== Cavia porcellus PNPO – Uncharacterized protein ==

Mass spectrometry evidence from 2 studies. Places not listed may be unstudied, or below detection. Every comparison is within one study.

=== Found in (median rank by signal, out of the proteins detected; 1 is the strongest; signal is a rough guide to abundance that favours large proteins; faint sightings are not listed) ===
cochlea: rank 860 of 1300 (1 study)
sclera: rank 2200 of 6100 (1 study)
retina: rank 2500 of 6600 (1 study)
choroid: rank 2800 of 6700 (1 study)